Proteins in small intestinal contents of untreated adult male Kunming mice [1-181 of 363]

The luminal contents of the small intestine were collected from adult male Kunming mice that received no gavage. They were controls in a study of how orally given β-lactoglobulin and lysozyme, as native proteins or as amyloid fibrils, are digested in the mouse gut. Such contents mix pancreatic secretions, shed enterocytes, mucus and swallowed saliva.

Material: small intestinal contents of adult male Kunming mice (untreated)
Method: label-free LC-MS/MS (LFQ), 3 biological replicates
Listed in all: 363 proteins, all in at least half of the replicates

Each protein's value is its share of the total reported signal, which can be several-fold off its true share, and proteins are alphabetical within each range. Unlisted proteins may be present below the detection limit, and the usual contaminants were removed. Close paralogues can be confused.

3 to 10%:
symbol,name
Actg1/Actb,"Actin, cytoplasmic 2"
Amy2a5,Pancreatic alpha-amylase 2a5
Hba,Hemoglobin subunit alpha
Hbb-b1,Hemoglobin subunit beta-1
Lgals4,Galectin-4

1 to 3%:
gene,protein
Alb,Albumin
Dmbt1,Scavenger receptor cysteine-rich domain-containing protein DMBT1
Eef1a1,Elongation factor 1-alpha 1
Eno1,Alpha-enolase
Gapdh,Glyceraldehyde-3-phosphate dehydrogenase
Gpi,Glucose-6-phosphate isomerase
Gstp1/Gstp2,Glutathione S-transferase P 1
H4c1,Histone H4
Hspa5,Endoplasmic reticulum chaperone BiP
Hspa8,Heat shock cognate 71 kDa protein
Krt8,"Keratin, type II cytoskeletal 8"
Ldha,L-lactate dehydrogenase A chain
Mdh2,"Malate dehydrogenase, mitochondrial"
Prdx1,Peroxiredoxin-1
Tkt,Transketolase

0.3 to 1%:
gene,protein
Actn4,Alpha-actinin-4
Aldob,Fructose-bisphosphate aldolase B
Anpep,Aminopeptidase N
Atp5f1b,"ATP synthase F(1) complex catalytic subunit beta, mitochondrial"
Ca3,Carbonic anhydrase 3
Calr,Calreticulin
Canx,Calnexin
Cela3b,Chymotrypsin-like elastase family member 3B
Ckb,Creatine kinase B-type
Ckmt1,"Creatine kinase U-type, mitochondrial"
Cyc1,"Cytochrome c1, heme protein, mitochondrial"
Glud1,"Glutamate dehydrogenase 1, mitochondrial"
Gmds,"GDP-mannose 4,6 dehydratase"
H2bu2/Hist1h2bp/H2bc12/…,H2B.U histone 2
Hadh,"Hydroxyacyl-coenzyme A dehydrogenase, mitochondrial"
Igha,Ig alpha chain C region
Lap3,Cytosol aminopeptidase
Mdh1,"Malate dehydrogenase, cytoplasmic"
Mif,Macrophage migration inhibitory factor
Mtco1,Cytochrome c oxidase subunit 1
Mtco2,Cytochrome c oxidase subunit 2
Mttp,Microsomal triglyceride transfer protein large subunit
P4hb,Protein disulfide-isomerase
Pdia3,Protein disulfide-isomerase A3
Pgk1,Phosphoglycerate kinase 1
Pkm,Pyruvate kinase PKM
Pls1,Plastin-1
Pnlip,Pancreatic triacylglycerol lipase
Rpl13,Large ribosomal subunit protein eL13
Rpl36a,Large ribosomal subunit protein eL42
Rpl8,Large ribosomal subunit protein uL2
Rps2,Small ribosomal subunit protein uS5
Rps20,Small ribosomal subunit protein uS10
Rps3,Small ribosomal subunit protein uS3
Rps6,Small ribosomal subunit protein eS6
Rps9,Small ribosomal subunit protein uS4
Smr3a,Submaxillary gland androgen-regulated protein 3A
Tf,Serotransferrin
Tpi1,Triosephosphate isomerase
Tuba4a/Tuba1c/Tuba3a/…,Tubulin alpha-4A chain
Uqcrc1,"Cytochrome b-c1 complex subunit 1, mitochondrial"
Uqcrc2,"Cytochrome b-c1 complex subunit 2, mitochondrial"
Vil1,Villin-1
Wdr1,WD repeat-containing protein 1

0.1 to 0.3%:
gene,name
Acadl,"Long-chain specific acyl-CoA dehydrogenase, mitochondrial"
Ace2,Angiotensin-converting enzyme 2
Acsl5,Long-chain-fatty-acid--CoA ligase 5
Agr2/Agr3,Anterior gradient protein 2 homolog
Ahnak,AHNAK nucleoprotein (desmoyokin)
Aldh1a1,Aldehyde dehydrogenase 1A1
Aldh1l1,Cytosolic 10-formyltetrahydrofolate dehydrogenase
Aldh9a1,4-trimethylaminobutyraldehyde dehydrogenase
Aldoa/Aldoc,Fructose-bisphosphate aldolase A
Anxa2,Annexin A2
Arg2,"Arginase-2, mitochondrial"
Atp1a1,Sodium/potassium-transporting ATPase subunit alpha-1
Atp1b1,Sodium/potassium-transporting ATPase subunit beta-1
Atp5f1a,"ATP synthase F(1) complex subunit alpha, mitochondrial"
Atp5pb,"ATP synthase peripheral stalk subunit b, mitochondrial"
B2m,Beta-2-microglobulin
Cdc42,Cell division control protein 42 homolog
Cel,Bile salt-activated lipase
Cela1,Chymotrypsin-like elastase family member 1
Cndp2,Cytosolic non-specific dipeptidase
Cox5a,"Cytochrome c oxidase subunit 5A, mitochondrial"
Cox5b,"Cytochrome c oxidase subunit 5B, mitochondrial"
Cox6a1,"Cytochrome c oxidase subunit 6A1, mitochondrial"
Cs,"Citrate synthase, mitochondrial"
Cyb5a,Cytochrome b5
Cyb5b,Cytochrome b5 type B
Cyb5r3,NADH-cytochrome b5 reductase 3
Dbi,Acyl-CoA-binding protein
Dpp4,Dipeptidyl peptidase 4
Eef2,Elongation factor 2
Epcam,Epithelial cell adhesion molecule
Fabp2,"Fatty acid-binding protein, intestinal"
Fabp6,Gastrotropin
Flnb,Filamin-B
Ganab,Neutral alpha-glucosidase AB
Gsr,"Glutathione reductase, mitochondrial"
H2ac12/H2aj/H2ac20/…,Histone H2A type 1-H
Hsp90ab1,Heat shock protein HSP 90-beta
Hspa1a/Hspa1b,Heat shock 70 kDa protein 1A
Krt19,"Keratin, type I cytoskeletal 19"
Lgals1,Galectin-1
Lman1,Protein ERGIC-53
Mep1b,Meprin A subunit beta
Mgam,Maltase-glucoamylase
Mlec,Malectin
Muc2,Mucin-2
Mup2,Major urinary protein 2
Myh9,Myosin-9
Ogdh,2-oxoglutarate dehydrogenase complex component E1
Pdia2,Protein disulfide-isomerase A2
Pdia6,Protein disulfide-isomerase A6
Pepd,Xaa-Pro dipeptidase
Pfn1,Profilin-1
Pgam1,Phosphoglycerate mutase 1
Pnp,Purine nucleoside phosphorylase
Rack1,Small ribosomal subunit protein RACK1
Rbp2,Retinol-binding protein 2
Rhoa,Transforming protein RhoA
Rpl10/Rpl10l,Large ribosomal subunit protein uL16
Rpl21,Large ribosomal subunit protein eL21
Rpl23,Large ribosomal subunit protein uL14
Rpl26,Large ribosomal subunit protein uL24
Rpl27,Large ribosomal subunit protein eL27
Rpl27a,Large ribosomal subunit protein uL15
Rpl3,Large ribosomal subunit protein uL3
Rpl4,Large ribosomal subunit protein uL4
Rpl6,Large ribosomal subunit protein eL6
Rplp0,Large ribosomal subunit protein uL10
Rpn2,Dolichyl-diphosphooligosaccharide--protein glycosyltransferase subunit 2
Rps14,Small ribosomal subunit protein uS11
Rps15,Small ribosomal subunit protein uS19
Rps18,Small ribosomal subunit protein uS13
Rps23,Small ribosomal subunit protein uS12
Rps24,Small ribosomal subunit protein eS24
Rps27l,Small ribosomal subunit protein eS27-like
Rps3a,Small ribosomal subunit protein eS1
Rps4x,Small ribosomal subunit protein eS4
Rps5,Small ribosomal subunit protein uS7
Rps7,Small ribosomal subunit protein eS7
Rpsa,Small ribosomal subunit protein uS2
Sdha,"Succinate dehydrogenase [ubiquinone] flavoprotein subunit, mitochondrial"
Sis,Sucrase isomaltase (alpha-glucosidase)
Slc25a3,Solute carrier family 25 member 3
Snd1,Staphylococcal nuclease domain-containing protein 1
Spcs3,Signal peptidase complex subunit 3
Tagln2,Transgelin-2
Tmed2,Transmembrane emp24 domain-containing protein 2
Tpt1,Translationally-controlled tumor protein
Try4/Try5,Trypsin-4
Xpnpep1,Xaa-Pro aminopeptidase 1

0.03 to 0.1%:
symbol,protein
Ahcy,Adenosylhomocysteinase
Ak2,"Adenylate kinase 2, mitochondrial"
Aldh1b1,"Aldehyde dehydrogenase X, mitochondrial"
Arsj,Arylsulfatase J
Calm3/Calm2/Calm1,Calmodulin-3
Ces2c,Acylcarnitine hydrolase
Chdh,"Choline dehydrogenase, mitochondrial"
Crip1,Cysteine-rich protein 1
Etfbl,"Electron transferring flavoprotein, beta polypeptide-like"
Fkbp1a,Peptidyl-prolyl cis-trans isomerase FKBP1A
Hnrnpf,Heterogeneous nuclear ribonucleoprotein F
Lgals3,Galectin-3
Oat,"Ornithine aminotransferase, mitochondrial"
Pebp1,Phosphatidylethanolamine-binding protein 1
Pex6,Peroxisomal ATPase PEX6
Ppib,Peptidyl-prolyl cis-trans isomerase B
Ppp1r1b,Protein phosphatase 1 regulatory subunit 1B
Prdx3,"Thioredoxin-dependent peroxide reductase, mitochondrial"
Rpl23a,Large ribosomal subunit protein uL23
Rps16,Small ribosomal subunit protein uS9
Rps17,Small ribosomal subunit protein eS17
Set,Protein SET
Sod1,Superoxide dismutase [Cu-Zn]
Taldo1,Transaldolase
Txn,Thioredoxin
Uba1,Ubiquitin-like modifier-activating enzyme 1
Uqcrfs1,"Cytochrome b-c1 complex subunit Rieske, mitochondrial"

Pancreatic alpha-amylase is the most intense protein, and the elastase Cela3b also appears. Enterocyte proteins such as galectin-4, villin-1, aminopeptidase N, maltase-glucoamylase and Mttp reflect shed epithelium. Hemoglobin, albumin and transferrin indicate a contribution from blood or plasma.